**Hsbp1 (Heat shock factor-binding protein 1), Mus musculus [Q9CQZ1]**

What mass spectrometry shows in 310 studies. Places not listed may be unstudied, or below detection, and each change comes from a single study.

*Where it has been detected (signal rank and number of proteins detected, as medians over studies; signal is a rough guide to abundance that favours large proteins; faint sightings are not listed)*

- round spermatids: no. 330 of 6100 (2 studies, 150 to 520)
- granulosa cells: no. 310 of 3200 (1 study)
- oocytes and preimplantation embryos: no. 400 of 2600 (1 study)
- mast cells: no. 680 of 6600 (1 study)
- orthotopic ovarian tumor: no. 290 of 930 (1 study)
- intestine: no. 840 of 7800 (2 studies, 580 to 1100)
- hepatoma cells: no. 1100 of 8600 (1 study)
- hypothalamus: no. 940 of 6200 (6 studies, 530 to 1200)
- primary myoblasts: no. 940 of 6000 (1 study)
- mixed forebrain culture: no. 710 of 3300 (1 study)
- dentate gyrus granule cell layer: no. 920 of 3700 (1 study)
- cortex: no. 980 of 4200 (3 studies, 770 to 1100)
- cerebral cortex: no. 1200 of 5600 (10 studies, middle half 900 to 2200)
- MIN6 cells: no. 1400 of 8300 (1 study)
- testis: no. 1200 of 4700 (6 studies, 450 to 4200)
- full-grown oocytes: no. 1000 of 3200 (2 studies, 820 to 1200)
- prefrontal cortex: no. 1500 of 6200 (3 studies, 1100 to 2500)
- calvarial osteoblasts: no. 1400 of 4800 (1 study)
- cardiac outflow tract: no. 1600 of 6200 (1 study)
- Hepa 1-6 cells: no. 1600 of 6100 (2 studies, 770 to 2400)
- cortical neurons: no. 1400 of 5200 (6 studies, 840 to 3100)
- cerebellum: no. 1500 of 5500 (7 studies, 860 to 3800)
- gonadal white adipocytes: no. 1800 of 7600 (1 study)
- 1-cell embryo: no. 1000 of 2500 (1 study)
- hippocampus: no. 1300 of 4500 (29 studies, middle half 940 to 1700)
- pancreatic epithelial cells: no. 1500 of 5400 (1 study)
- thalamus: no. 2000 of 8800 (1 study)
- pancreatic islets: no. 1600 of 5900 (3 studies, 1400 to 3300)
- retina: no. 1200 of 3000 (5 studies, 920 to 1500)
- Renca cells: no. 650 of 920 (1 study)
- gonadal adipose tissue: no. 1700 of 6400 (1 study)
- hippocampal CA pyramidal cell layer: no. 1300 of 3800 (1 study)
- pancreatic cancer cells: no. 1800 of 7100 (1 study)
- subcutaneous white adipose tissue: no. 1700 of 6100 (1 study)
- lung adenocarcinoma cells: no. 1700 of 5500 (1 study)
- embryonic cerebral cortex: no. 1800 of 6200 (2 studies, 1600 to 1900)
- small cell lung cancer cells: no. 1700 of 5700 (1 study)
- motor cortex: no. 1000 of 2100 (1 study)
- nucleus accumbens: no. 1700 of 5400 (1 study)
- astrocytes: no. 1900 of 6800 (2 studies, 640 to 3200)
- neural progenitor cells: no. 1600 of 4600 (2 studies, 1400 to 1800)
- brain: no. 1700 of 5300 (34 studies, middle half 1000 to 2600)
- striatum: no. 1700 of 5200 (6 studies, 810 to 2600)
- frontal cortex: no. 1500 of 4000 (2 studies, 480 to 2600)
- jejunum: no. 1800 of 5400 (3 studies, 1400 to 2000)
- microglia: no. 1900 of 5600 (6 studies, 800 to 3400)
- lung fibroblasts: no. 2200 of 7100 (1 study)
- skeletal muscle: no. 2200 of 7500 (2 studies, 1200 to 3300)
- mini-oocytes: no. 2000 of 6000 (1 study)
- peritoneal macrophages: no. 2200 of 6800 (1 study)
- intestinal epithelial cells: no. 2200 of 7300 (1 study)
- embryonic stem cells: no. 1900 of 4900 (19 studies, middle half 1300 to 2600)
- embryonic fibroblasts: no. 1900 of 5100 (14 studies, middle half 1500 to 2600)
- lens: no. 1500 of 3200 (1 study)
- mammary tumor cells: no. 1400 of 2700 (1 study)
- ovary: no. 2300 of 6900 (2 studies, 1900 to 2600)
- pluripotent stem cells: no. 2300 of 7000 (1 study)
- forebrain: no. 1200 of 1800 (1 study)
- spleen: no. 2600 of 8200 (6 studies, 2100 to 4100)
- cortico-hippocampal neurons: no. 1800 of 3800 (1 study)
- aorta: no. 1900 of 4200 (2 studies, 1800 to 2000)
- Hoxb8-derived macrophages: no. 2100 of 5100 (2 studies, 1300 to 2800)
- 8-cell embryo: no. 1400 of 2400 (1 study)
- brain endothelial cells: no. 2200 of 5500 (3 studies, 2100 to 2400)
- spermatocytes: no. 2500 of 7000 (1 study)
- sublingual gland: no. 1900 of 3900 (1 study)
- bone marrow-derived macrophages: no. 2400 of 6500 (3 studies, 1900 to 4100)
- neocortex: no. 2200 of 5100 (1 study)
- kidney: no. 2400 of 6600 (13 studies, middle half 2400 to 2900)
- corpus callosum: no. 2000 of 4500 (1 study)
- spinal cord: no. 1700 of 3300 (1 study)
- brown adipose tissue: no. 2400 of 6000 (2 studies, 2300 to 2500)
- lung: no. 2400 of 6300 (10 studies, middle half 2100 to 2900)
- large intestine: no. 2600 of 7300 (1 study)
- 4-cell embryo: no. 1400 of 2000 (1 study)
- lens fiber cells: no. 1500 of 2400 (1 study)
- pre-B cells: no. 1700 of 3000 (2 studies, 1500 to 1900)
- macrophages: no. 2300 of 5500 (2 studies, 1300 to 3300)
- colon: no. 2700 of 7500 (5 studies, 940 to 5200)
- right ventricle: no. 2200 of 4900 (1 study)
- hepatocytes: no. 2300 of 5300 (2 studies, 860 to 3800)
- 2-cell embryo: no. 1500 of 2200 (1 study)
- fibroblasts: no. 2600 of 6400 (2 studies, 1500 to 3600)
- AML12 cells: no. 2100 of 4100 (1 study)
- embryo head: no. 2800 of 7400 (1 study)
- epididymal white adipose tissue: no. 2400 of 5500 (2 studies, 2000 to 2900)
- soleus muscle: no. 2100 of 3800 (2 studies, 700 to 3400)
- heart: no. 2300 of 4800 (14 studies, middle half 2100 to 2900)
- mIMCD3 cells: no. 2500 of 5400 (1 study)
- stomach: no. 3000 of 7700 (3 studies, 1800 to 4600)
- Ba/F3 cells: no. 2700 of 5700 (1 study)
- submandibular gland: no. 2200 of 3900 (1 study)
- sciatic nerve: no. 2700 of 5900 (2 studies, 540 to 4900)
- prostate: no. 2000 of 3100 (2 studies, 1900 to 2000)
- preCFU-E bone marrow progenitors: no. 2400 of 4400 (1 study)
- MII oocytes: no. 2200 of 3800 (2 studies, 1200 to 3200)
- B16-F10 cells: no. 3100 of 7400 (1 study)
- MutuDC cells: no. 2900 of 6400 (1 study)
- neural stem cells: no. 2300 of 4000 (3 studies, 1500 to 5300)
- 3T3-L1 adipocytes: no. 2000 of 3000 (1 study)
- colon epithelial cells: no. 2900 of 5800 (4 studies, 2100 to 3900)
- NIH-3T3 cells: no. 3100 of 6800 (3 studies, 620 to 3300)
- hematopoietic progenitor cells: no. 3100 of 6600 (1 study)
- C2C12 myotubes: no. 2800 of 5400 (2 studies, 2400 to 3200)
- spleen T cells: no. 2200 of 3300 (1 study)
- ventral tegmental area: no. 2200 of 3200 (1 study)
- small intestine: no. 3000 of 6000 (2 studies, 2600 to 3400)
- spermatogonia: no. 3300 of 7300 (1 study)
- liver: no. 2900 of 5700 (27 studies, middle half 2000 to 3700)
- muscle: no. 2300 of 3500 (1 study)
- splenic red pulp macrophages: no. 3200 of 6400 (1 study)
- NCU10K cells: no. 2400 of 3600 (1 study)
- skin fibroblasts: no. 2900 of 5400 (1 study)
- lung tumor: no. 3000 of 5500 (1 study)
- preMegE bone marrow progenitors: no. 2600 of 4200 (1 study)
- immortalized bone marrow-derived macrophages: no. 2700 of 4400 (1 study)
- GT1-7 cells: no. 2600 of 3700 (1 study)
- activated splenocytes: no. 3000 of 5000 (1 study)
- CD8+ T cells: no. 3600 of 7300 (2 studies, 3100 to 4100)
- blastocyst: no. 2800 of 4200 (1 study)
- pericytes: no. 3100 of 5000 (1 study)
- femur: no. 3600 of 6200 (1 study)
- cytotoxic T cells: no. 3700 of 6600 (1 study)
- bEnd.3 cells: no. 3400 of 5600 (1 study)
- blood progenitor cells: no. 4200 of 8300 (1 study)
- glomeruli: no. 4700 of 9700 (1 study)
- thymus: no. 4200 of 7900 (2 studies, 3000 to 5400)
- pancreas: no. 4300 of 7400 (2 studies, 3200 to 5300)
- liver sinusoidal endothelial cells: no. 4000 of 6500 (1 study)
- kidney tubules: no. 4000 of 6600 (1 study)
- forearm bone: no. 4000 of 6400 (1 study)
- proximal colon: no. 3900 of 5900 (1 study)
- dorsal root ganglion: no. 4500 of 7900 (3 studies, 2900 to 6100)
- distal colon: no. 3900 of 6000 (1 study)
- ileum: no. 4200 of 6100 (1 study)

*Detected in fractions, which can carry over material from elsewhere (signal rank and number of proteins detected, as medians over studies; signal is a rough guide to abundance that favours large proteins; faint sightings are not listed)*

- cortical neuron neurites, neurites: no. 62 of 4500 (1 study)
- cortical neuron soma, soma: no. 120 of 5800 (1 study)
- gonadal white adipocytes, culture medium: no. 630 of 6900 (1 study)
- hippocampus, synaptosomes: no. 900 of 4000 (2 studies, 710 to 1100)
- kidney, nuclear extract: no. 1500 of 7200 (1 study)
- lung, nuclear extract: no. 1500 of 7400 (1 study)
- cerebral cortex, synaptoneurosomes: no. 1700 of 8600 (1 study)

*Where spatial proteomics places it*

- cytoplasm (UniProt gives nucleus): liver

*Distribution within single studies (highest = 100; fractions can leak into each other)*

- brain 100, kidney 33, liver 25
- brain 100, small intestine 45, heart 41, subcutaneous white adipose tissue 35, down to liver 16
- dorsal spinal cord 100, dorsal root ganglion 49
- striatum 100, frontal cortex 95, septum 92, hippocampus 84, down to cerebellum 44

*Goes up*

- Klhl13 and Dusp9 heterozygous deletion vs XX wild type — female 1.8 XX mouse embryonic stem cells — 1.6× (n=6)
- NPLC0393 vs no NPLC0393, both with CCl4 — liver of male C57BL/6 mice — 1.7× (n=3)
- low arginine vs normal arginine medium, both with DMSO — mouse MBEC4 brain microvascular endothelial cells — 1.9× (n=3)
- low arginine vs normal arginine medium, both with GCN2iB — mouse MBEC4 brain microvascular endothelial cells — 2.3× (n=3)
- IFN-γ and LPS (24 h) vs untreated — mouse RAW264.7 macrophage cell line — 5.8× (n=3, technical repeats)
- Pkp2 conditional knockout vs control — right ventricle of mice — 1.4× (n=5)

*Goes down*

- blastocyst vs full-grown oocyte — blastocysts from C57BL/6J female x PWK/PhJ male mice, cultured in vitro from 8-cell embryos vs full-grown oocytes of C57BL/6J female mice — 3.1× (n=2)
- transfected Kdo2-lipid A (1 ng/mL, 24 h) vs untreated — immortalized bone-marrow-derived macrophages from mice — 2× (n=3)
- 4F mini-oocytes (day 21) vs in vivo fully grown oocytes — oocyte-like cells (mini-oocytes) induced in culture from mouse embryonic stem cells vs fully grown oocytes collected from ovaries of mice — 2.1× (n=3)
- 8F mini-oocytes (day 21) vs in vivo fully grown oocytes — oocyte-like cells (mini-oocytes) induced in culture from mouse embryonic stem cells vs fully grown oocytes collected from ovaries of mice — 1.6× (n=3)
- 24 h 2D culture of primary hepatocytes vs whole liver — primary hepatocytes isolated from liver of adult male C57BL/6NTac mice and 2D-cultured vs liver of adult male C57BL/6NTac mice — 2.5× (n=8)
- ERK inhibitor (24 h) vs DMSO — primary myoblasts isolated from mouse gastrocnemius muscle and expanded in culture — quantified only in DMSO control (n=3)
- Rho P23H/WT retinitis pigmentosa model vs wild type — retinas of adult C57BL/6J mice — 1.6× (n=8)
- hypoxia vs normoxia, wild type — murine T cells — 1.8× (n=4)

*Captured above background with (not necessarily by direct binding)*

- astrocyte TurboID pull-down vs tdTomato control pull-down, both LPS-injected — streptavidin pull-downs of biotinylated proteins from cortex of adult mice with astrocyte-specific AAV expression — quantified only in TurboID LPS (n=3)

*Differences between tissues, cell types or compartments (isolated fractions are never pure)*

- brain capillary fraction vs whole brain lysate — Mus musculus — 1.8× lower (n=4)
- isolated brain endothelial cells vs full brain tissue — Mus musculus — 1.6× lower (n=4)
- cerebellum vs hippocampus, males — Mus musculus synaptic membranes — 2.9× lower (n=4)
- cerebellum vs frontal cortex — Mus musculus — 2.1× lower (n=8)
- GFP-positive interneurons vs GFP-negative cells, both from sham mice — Mus musculus — 2.3× higher (n=6)
- dorsal spinal cord vs dorsal root ganglia — Mus musculus — 2× higher (n=6)
- kidney vs brain — Mus musculus — 3.1× lower (n=2)
- kidney vs liver, ZT4 — Mus musculus nuclear extract — 4.6× higher (n=3)
- kidney vs liver, ZT7 — Mus musculus nuclear extract — 3.7× higher (n=3)
- Lgr5-high cells vs Lgr5-low cells — Mus musculus — 3× higher (n=12)
- liver vs brain — Mus musculus — 4× lower (n=2)
- lung vs liver, ZT7 — Mus musculus nuclear extract — 4.5× higher (n=3)
- lung vs liver, ZT10 — Mus musculus nuclear extract — 4.3× higher (n=3)
- nucleus vs whole cell input — mouse neural stem cells — 1.9× higher (n=4)